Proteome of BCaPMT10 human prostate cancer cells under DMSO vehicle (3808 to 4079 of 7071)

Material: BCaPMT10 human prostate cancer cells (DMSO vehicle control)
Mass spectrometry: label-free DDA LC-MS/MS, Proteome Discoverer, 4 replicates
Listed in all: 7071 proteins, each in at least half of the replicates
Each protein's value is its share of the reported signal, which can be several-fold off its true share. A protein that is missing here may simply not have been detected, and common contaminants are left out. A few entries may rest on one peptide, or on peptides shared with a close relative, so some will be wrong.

MYG1 (MYG1 exonuclease): 11 ppm; CFAP184 (Cilia- and flagella-associated protein 184): 11 ppm; ALAS2 (5-aminolevulinate synthase, erythroid-specific, mitochondrial): 11 ppm; PELI1 (E3 ubiquitin-protein ligase pellino homolog 1): 11 ppm; PSME4 (Proteasome activator complex subunit 4): 11 ppm; IFITM1 (Interferon-induced transmembrane protein 1): 11 ppm; RBX1 (E3 ubiquitin-protein ligase RBX1): 11 ppm; ARHGAP23 (Rho GTPase-activating protein 23): 11 ppm; L1CAM (Neural cell adhesion molecule L1): 11 ppm; PPP1R3B (Protein phosphatase 1 regulatory subunit 3B): 10 ppm; ZNF800 (Zinc finger protein 800): 10 ppm; RAB5IF (GEL complex subunit OPTI): 10 ppm; GLUL (Glutamine synthetase): 10 ppm.
SMAD7 (Mothers against decapentaplegic homolog 7): 10 ppm; SH3GLB2 (Endophilin-B2): 10 ppm; MYH6 (Myosin-6): 10 ppm; ZCCHC9 (Zinc finger CCHC domain-containing protein 9): 10 ppm; MYO9A (Unconventional myosin-IXa): 10 ppm; NUDT18 (8-oxo-dGDP phosphatase NUDT18): 10 ppm; NCAPG2 (Condensin-2 complex subunit G2): 10 ppm; CSNK1D (Casein kinase I isoform delta): 10 ppm; PELO (Protein pelota homolog): 10 ppm; NBAS (NBAS subunit of NRZ tethering complex): 10 ppm; NOSIP (Nitric oxide synthase-interacting protein): 10 ppm; SEL1L3 (Protein sel-1 homolog 3): 10 ppm; ZYG11B (Protein zyg-11 homolog B): 10 ppm.
VPS18 (Vacuolar protein sorting-associated protein 18 homolog): 10 ppm; PFDN4 (Prefoldin subunit 4): 10 ppm; LYRM9 (LYR motif-containing protein 9): 10 ppm; TMEM126B (Complex I assembly factor TMEM126B, mitochondrial): 10 ppm; DERL2 (Derlin-2): 10 ppm; PAFAH1B3 (Platelet-activating factor acetylhydrolase IB subunit alpha1): 10 ppm; MGST2 (Microsomal glutathione S-transferase 2): 10 ppm; GREB1L (GREB1-like protein): 10 ppm; PDLIM4 (PDZ and LIM domain protein 4): 10 ppm; CCNF (Cyclin-F): 10 ppm; WNT6 (Protein Wnt-6): 10 ppm; RNASE4 (Ribonuclease 4): 10 ppm; STK39 (STE20/SPS1-related proline-alanine-rich protein kinase): 10 ppm.
CDKN2A (Cyclin-dependent kinase inhibitor 2A): 10 ppm; ACAP2 (Arf-GAP with coiled-coil, ANK repeat and PH domain-containing protein 2): 10 ppm; TNKS1BP1 (182 kDa tankyrase-1-binding protein): 10 ppm; PEX11B (Peroxisomal membrane protein 11B): 10 ppm; CHST15 (Carbohydrate sulfotransferase 15): 10 ppm; CLIC4 (Chloride intracellular channel protein 4): 10 ppm; SERPINB7 (Serpin B7): 10 ppm; LYPD3 (Ly6/PLAUR domain-containing protein 3): 10 ppm; IKBKE-AS1 (Putative uncharacterized protein IKBKE-AS1): 10 ppm; SEC24A (Protein transport protein Sec24A): 10 ppm; EPS8L2 (Epidermal growth factor receptor kinase substrate 8-like protein 2): 10 ppm; NINL (Ninein-like protein): 10 ppm; PDLIM3 (PDZ and LIM domain protein 3): 10 ppm.
MPHOSPH6 (M-phase phosphoprotein 6): 10 ppm; SDCBP (Syntenin-1): 10 ppm; SLC35A4 (SLC35A4 upstream open reading frame protein): 10 ppm; TAP2 (Antigen peptide transporter 2): 10 ppm; CFL2 (Cofilin-2): 10 ppm; THUMPD1 (THUMP domain-containing protein 1): 10 ppm; CHST11 (Carbohydrate sulfotransferase 11): 10 ppm; FADS3 (Fatty acid desaturase 3): 10 ppm; SFRP1 (Secreted frizzled-related protein 1): 10 ppm; RDH14 (Retinol dehydrogenase 14): 10 ppm; TIPRL (TIP41-like protein): 10 ppm; NOP53 (Ribosome biogenesis protein NOP53): 10 ppm; GPRIN3 (G protein-regulated inducer of neurite outgrowth 3): 10 ppm.
VPS51 (Vacuolar protein sorting-associated protein 51 homolog): 10 ppm; CDC40 (Pre-mRNA-processing factor 17): 10 ppm; ADRA1D (Alpha-1D adrenergic receptor): 10 ppm; CLDN16 (Claudin-16): 10 ppm; GOLGA8Q (Golgin subfamily A member 8Q): 10 ppm; TOR3A (Torsin-3A): 10 ppm; SLC38A10 (Solute carrier family 38 member 10): 10 ppm; MTG1 (Mitochondrial ribosome-associated GTPase 1): 10 ppm; HDHD3 (Haloacid dehalogenase-like hydrolase domain-containing protein 3): 9.9 ppm; TIMM8B (Mitochondrial import inner membrane translocase subunit Tim8 B): 9.9 ppm; FMNL1 (Formin-like protein 1): 9.9 ppm; PLK2 (Serine/threonine-protein kinase PLK2): 9.9 ppm; SLC12A4 (Solute carrier family 12 member 4): 9.9 ppm.
CPEB1 (Cytoplasmic polyadenylation element-binding protein 1): 9.9 ppm; PDCD5 (Programmed cell death protein 5): 9.9 ppm; LSM14B (Protein LSM14 homolog B): 9.9 ppm; HAPLN3 (Hyaluronan and proteoglycan link protein 3): 9.8 ppm; ELP1 (Elongator complex protein 1): 9.8 ppm; MAPRE2 (Microtubule-associated protein RP/EB family member 2): 9.8 ppm; ANKRD2 (Ankyrin repeat domain-containing protein 2): 9.8 ppm; FBXW9 (F-box/WD repeat-containing protein 9): 9.8 ppm; CA2 (Carbonic anhydrase 2): 9.8 ppm; PLTP (Phospholipid transfer protein): 9.8 ppm; TOR1A (Torsin-1A): 9.8 ppm; SCAF11 (Protein SCAF11): 9.8 ppm; ADGRG2 (Adhesion G-protein coupled receptor G2): 9.7 ppm.
PRPSAP1 (Phosphoribosyl pyrophosphate synthase-associated protein 1): 9.7 ppm; HAS1 (Hyaluronan synthase 1): 9.7 ppm; GTF2IRD2B (General transcription factor II-I repeat domain-containing protein 2B): 9.7 ppm; FABP3 (Fatty acid-binding protein, heart): 9.7 ppm; SIPA1L2 (Signal-induced proliferation-associated 1-like protein 2): 9.7 ppm; GCC2 (GRIP and coiled-coil domain-containing protein 2): 9.7 ppm; CTSV (Cathepsin L2): 9.7 ppm; ARID5B (AT-rich interactive domain-containing protein 5B): 9.7 ppm; SMARCC1 (SWI/SNF complex subunit SMARCC1): 9.7 ppm; RDH10 (Retinol dehydrogenase 10): 9.7 ppm; MORF4L1 (Mortality factor 4-like protein 1): 9.7 ppm; PALS2 (Protein PALS2): 9.7 ppm; ZZEF1 (Zinc finger ZZ-type and EF-hand domain-containing protein 1): 9.6 ppm.
MALSU1 (Mitochondrial assembly of ribosomal large subunit protein 1): 9.6 ppm; COX7A2L (Cytochrome c oxidase subunit 7A2-like, mitochondrial): 9.6 ppm; AP1S1 (AP-1 complex subunit sigma-1A): 9.6 ppm; FTO (Alpha-ketoglutarate-dependent dioxygenase FTO): 9.6 ppm; FSCN2 (Fascin-2): 9.6 ppm; STMN4 (Stathmin-4): 9.6 ppm; CEP89 (Centrosomal protein of 89 kDa): 9.6 ppm; EIF2B5 (Translation initiation factor eIF2B subunit epsilon): 9.6 ppm; KLHL6 (Kelch-like protein 6): 9.6 ppm; SNCAIP (Synphilin-1): 9.6 ppm; HMCES (Abasic site processing protein HMCES): 9.5 ppm; CENATAC (Centrosomal AT-AC splicing factor): 9.5 ppm; TTYH3 (Protein tweety homolog 3): 9.5 ppm.
SCYL2 (SCY1-like protein 2): 9.5 ppm; DHX29 (ATP-dependent RNA helicase DHX29): 9.5 ppm; VIRMA (Protein virilizer homolog): 9.5 ppm; GON4L (GON-4-like protein): 9.5 ppm; PLS1 (Plastin-1): 9.5 ppm; GRIA2 (Glutamate receptor 2): 9.5 ppm; ZMYND8 (MYND-type zinc finger-containing chromatin reader ZMYND8): 9.5 ppm; GET4 (Golgi to ER traffic protein 4 homolog): 9.4 ppm; MAL2 (Protein MAL2): 9.4 ppm; EXOC7 (Exocyst complex component 7): 9.4 ppm; MRM2 (rRNA methyltransferase 2, mitochondrial): 9.4 ppm; NLRP2 (NACHT, LRR and PYD domains-containing protein 2): 9.4 ppm; INTS11 (Integrator complex subunit 11): 9.4 ppm.
SYVN1 (E3 ubiquitin-protein ligase synoviolin): 9.4 ppm; COPS7A (COP9 signalosome complex subunit 7a): 9.4 ppm; PNMA2 (Paraneoplastic antigen Ma2): 9.4 ppm; POM121L2 (POM121-like protein 2): 9.4 ppm; DUSP3 (Dual specificity protein phosphatase 3): 9.4 ppm; MYO6 (Unconventional myosin-VI): 9.4 ppm; EBF2 (Transcription factor COE2): 9.3 ppm; CETN1 (Centrin-1): 9.3 ppm; UBL4A (Ubiquitin-like protein 4A): 9.3 ppm; OBSL1 (Obscurin-like protein 1): 9.3 ppm; KIAA0232 (Uncharacterized protein KIAA0232): 9.3 ppm; NAA11 (N-alpha-acetyltransferase 11): 9.3 ppm; EXT2 (Exostosin-2): 9.3 ppm.
POLR2K (DNA-directed RNA polymerases I, II, and III subunit RPABC4): 9.2 ppm; IFITM2 (Interferon-induced transmembrane protein 2): 9.2 ppm; STX16 (Syntaxin-16): 9.2 ppm; TXNL4A (Thioredoxin-like protein 4A): 9.2 ppm; EDC3 (Enhancer of mRNA-decapping protein 3): 9.2 ppm; USP48 (Ubiquitin carboxyl-terminal hydrolase 48): 9.2 ppm; SEC24D (Protein transport protein Sec24D): 9.2 ppm; SFTPD (Pulmonary surfactant-associated protein D): 9.2 ppm; RASGRP4 (RAS guanyl-releasing protein 4): 9.2 ppm; UBE2O ((E3-independent) E2 ubiquitin-conjugating enzyme): 9.2 ppm; KRTCAP2 (Dolichyl-diphosphooligosaccharide--protein glycosyltransferase subunit KCP2): 9.2 ppm; SENP3 (Sentrin-specific protease 3): 9.2 ppm; RSRC2 (Arginine/serine-rich coiled-coil protein 2): 9.2 ppm.
BICD2 (Protein bicaudal D homolog 2): 9.2 ppm; PYCARD (Apoptosis-associated speck-like protein containing a CARD): 9.1 ppm; EIF2B1 (Translation initiation factor eIF2B subunit alpha): 9.1 ppm; RNPEPL1 (Aminopeptidase RNPEPL1): 9.1 ppm; KLHL35 (Kelch-like protein 35): 9.1 ppm; PIH1D2 (PIH1 domain-containing protein 2): 9.1 ppm; HKDC1 (Hexokinase HKDC1): 9.1 ppm; CHCHD5 (Coiled-coil-helix-coiled-coil-helix domain-containing protein 5): 9.1 ppm; ESRRA (Steroid hormone receptor ERR1): 9.1 ppm; SLC6A8 (Sodium- and chloride-dependent creatine transporter 1): 9.1 ppm; UGT8 (2-hydroxyacylsphingosine 1-beta-galactosyltransferase): 9.1 ppm; CNOT7 (CCR4-NOT transcription complex subunit 7): 9.1 ppm; MTBP (Mdm2-binding protein): 9.1 ppm.
SLC16A10 (Monocarboxylate transporter 10): 9.1 ppm; SEMA7A (Semaphorin-7A): 9.1 ppm; PPM1A (Protein phosphatase 1A): 9.1 ppm; C3 (Complement C3): 9.1 ppm; MACO1 (Macoilin): 9 ppm; CD82 (CD82 antigen): 9 ppm; TBC1D13 (TBC1 domain family member 13): 9 ppm; TPPP2 (Tubulin polymerization-promoting protein family member 2): 9 ppm; CTSK (Cathepsin K): 9 ppm; NHLRC2 (NHL repeat-containing protein 2): 9 ppm; CNR1 (Cannabinoid receptor 1): 9 ppm; DDX20 (Probable ATP-dependent RNA helicase DDX20): 9 ppm; ACAA1 (3-ketoacyl-CoA thiolase, peroxisomal): 9 ppm.
TLK2 (Serine/threonine-protein kinase tousled-like 2): 9 ppm; GOLGA3 (Golgin subfamily A member 3): 9 ppm; LRP1B (Low-density lipoprotein receptor-related protein 1B): 9 ppm; COG7 (Conserved oligomeric Golgi complex subunit 7): 9 ppm; UTP23 (rRNA-processing protein UTP23 homolog): 8.9 ppm; CYP2D7 (Cytochrome P450 2D7): 8.9 ppm; LARS2 (Leucine--tRNA ligase, mitochondrial): 8.9 ppm; IRF2BPL (Probable E3 ubiquitin-protein ligase IRF2BPL): 8.9 ppm; NOMO1 (BOS complex subunit NOMO1): 8.9 ppm; HES4 (Transcription factor HES-4): 8.9 ppm; ISG15 (Ubiquitin-like protein ISG15): 8.9 ppm; BIN1 (Myc box-dependent-interacting protein 1): 8.9 ppm; PRX (Periaxin): 8.9 ppm.
APOL4 (Apolipoprotein L4): 8.9 ppm; ZNF749 (Zinc finger protein 749): 8.9 ppm; C2orf49 (Ashwin): 8.9 ppm; MPP7 (MAGUK p55 subfamily member 7): 8.9 ppm; POLD4 (DNA polymerase delta subunit 4): 8.8 ppm; RIN2 (Ras and Rab interactor 2): 8.8 ppm; NUMB (Protein numb homolog): 8.8 ppm; ORC1 (Origin recognition complex subunit 1): 8.8 ppm; ALDH3B1 (Aldehyde dehydrogenase family 3 member B1): 8.8 ppm; WDFY1 (WD repeat and FYVE domain-containing protein 1): 8.8 ppm; CLDN1 (Claudin-1): 8.8 ppm; LRP11 (Low-density lipoprotein receptor-related protein 11): 8.8 ppm; DHFR2 (Dihydrofolate reductase 2, mitochondrial): 8.8 ppm.
ORMDL3 (ORM1-like protein 3): 8.8 ppm; RBBP6 (E3 ubiquitin-protein ligase RBBP6): 8.8 ppm; CDK2AP1 (Cyclin-dependent kinase 2-associated protein 1): 8.8 ppm; MRPL30 (Large ribosomal subunit protein uL30m): 8.8 ppm; ANKRD24 (Ankyrin repeat domain-containing protein 24): 8.8 ppm; TRAV12-3 (T cell receptor alpha variable 12-3): 8.8 ppm; CCDC184 (Coiled-coil domain-containing protein 184): 8.8 ppm; PFAS (Phosphoribosylformylglycinamidine synthase): 8.7 ppm; RCE1 (CAAX prenyl protease 2): 8.7 ppm; SCAMP4 (Secretory carrier-associated membrane protein 4): 8.7 ppm; CNOT9 (CCR4-NOT transcription complex subunit 9): 8.7 ppm; PRKAR2B (cAMP-dependent protein kinase type II-beta regulatory subunit): 8.7 ppm; NEXN (Nexilin): 8.7 ppm.
FKBP14 (Peptidyl-prolyl cis-trans isomerase FKBP14): 8.7 ppm; MTX3 (Metaxin-3): 8.7 ppm; MT-ND2 (NADH-ubiquinone oxidoreductase chain 2): 8.7 ppm; SPATS2 (Spermatogenesis-associated serine-rich protein 2): 8.7 ppm; GINS3 (DNA replication complex GINS protein PSF3): 8.7 ppm; TRMT5 (tRNA (guanine(37)-N(1))-methyltransferase): 8.7 ppm; SLC27A4 (Long-chain fatty acid transport protein 4): 8.7 ppm; SAMD9 (Sterile alpha motif domain-containing protein 9): 8.7 ppm; GRIA1 (Glutamate receptor 1): 8.7 ppm; COLGALT2 (Procollagen galactosyltransferase 2): 8.7 ppm; PEX19 (Peroxisomal biogenesis factor 19): 8.7 ppm; C18orf21 (UPF0711 protein C18orf21): 8.7 ppm; MICU2 (Calcium uptake protein 2, mitochondrial): 8.7 ppm.
GTF2E2 (Transcription initiation factor IIE subunit beta): 8.6 ppm; VAMP1 (Vesicle-associated membrane protein 1): 8.6 ppm; GALNT9 (Polypeptide N-acetylgalactosaminyltransferase 9): 8.6 ppm; NXN (Nucleoredoxin): 8.6 ppm; FABP4 (Fatty acid-binding protein, adipocyte): 8.6 ppm; APPL2 (DCC-interacting protein 13-beta): 8.6 ppm; ERC1 (ELKS/Rab6-interacting/CAST family member 1): 8.6 ppm; ZNF8 (Zinc finger protein 8): 8.6 ppm; LYPLAL1 (Lysophospholipase-like protein 1): 8.6 ppm; PMF1 (Polyamine-modulated factor 1): 8.6 ppm; MRGBP (MRG/MORF4L-binding protein): 8.5 ppm; MRPL42 (Large ribosomal subunit protein mL42): 8.5 ppm; NOB1 (RNA-binding protein NOB1): 8.5 ppm.
DIP2B (Disco-interacting protein 2 homolog B): 8.5 ppm; CREBZF (CREB/ATF bZIP transcription factor): 8.5 ppm; MYT1 (Myelin transcription factor 1): 8.5 ppm; P3H4 (Endoplasmic reticulum protein SC65): 8.5 ppm; LIPA (Lysosomal acid lipase/cholesteryl ester hydrolase): 8.5 ppm; MCAT (Malonyl-CoA-acyl carrier protein transacylase, mitochondrial): 8.5 ppm; WWP1 (NEDD4-like E3 ubiquitin-protein ligase WWP1): 8.5 ppm; CALD1 (Caldesmon): 8.5 ppm; TSPAN14 (Tetraspanin-14): 8.5 ppm; SCFD2 (Sec1 family domain-containing protein 2): 8.5 ppm; KRAS (GTPase KRas): 8.5 ppm; PIN4 (Peptidyl-prolyl cis-trans isomerase NIMA-interacting 4): 8.4 ppm; TAPT1 (Transmembrane anterior posterior transformation protein 1 homolog): 8.4 ppm.
CXCR2 (C-X-C chemokine receptor type 2): 8.4 ppm; NOS2 (Nitric oxide synthase, inducible): 8.4 ppm; PMS2 (Mismatch repair endonuclease PMS2): 8.4 ppm; TBC1D31 (TBC1 domain family member 31): 8.4 ppm; ADD3 (Gamma-adducin): 8.4 ppm; MRPL33 (Large ribosomal subunit protein bL33m): 8.4 ppm; PLAA (Phospholipase A-2-activating protein): 8.4 ppm; TESMIN (Tesmin): 8.4 ppm; FAM91A1 (Protein FAM91A1): 8.4 ppm; DOLPP1 (Dolichyldiphosphatase 1): 8.4 ppm; KLF18 (Kruppel-like factor 18): 8.4 ppm; IGSF10 (Immunoglobulin superfamily member 10): 8.4 ppm.